## TG 15:0_18:1_18:2

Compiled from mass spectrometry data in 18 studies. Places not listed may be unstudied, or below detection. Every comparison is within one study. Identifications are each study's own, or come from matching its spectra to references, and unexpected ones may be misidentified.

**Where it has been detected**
- blood plasma (Homo sapiens); 2 studies
- blood plasma (Mus musculus); 2 studies
- blood serum (Mus musculus); 2 studies
- whole body (Haemonchus contortus); 1 study
- bone (Homo sapiens); 1 study
- blood (Homo sapiens); 1 study
- dorsolateral prefrontal cortex (Homo sapiens); 1 study
- eye (Mus musculus); 1 study
- kidney (Mus musculus); 1 study
- liver (Mus musculus); 1 study
- skeletal muscle (Mus musculus); 1 study
- small intestine (Mus musculus); 1 study
- testis (Mus musculus); 1 study
- white adipose tissue (Mus musculus); 1 study
- retina (Mus musculus); 1 study
- adipose tissue (Mus musculus); 1 study
- inguinal adipose tissue (Mus musculus); 1 study
- perigonadal adipose tissue (Mus musculus); 1 study
- pancreatic tumor cancer cells (Mus musculus); 1 study
- bone marrow-derived macrophages (Mus musculus); 1 study

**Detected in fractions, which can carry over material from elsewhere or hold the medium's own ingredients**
- heart, mitochondria (Mus musculus); 1 study

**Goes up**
- diabetic kidney disease vs healthy control [blood plasma of adult human donors]: 1.6× (n=15)
- LPS plus IFNγ vs untreated [bone marrow-derived macrophages from mice]: 17× (n=4)

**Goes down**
- high-fat diet vs chow diet, both with plain water [serum of adult male C57BL/6 mice]: 2× (n=11)
- whole-body Gclc knockout vs wild type, both tamoxifen-treated [serum of adult mice]: 9.8× (n=4)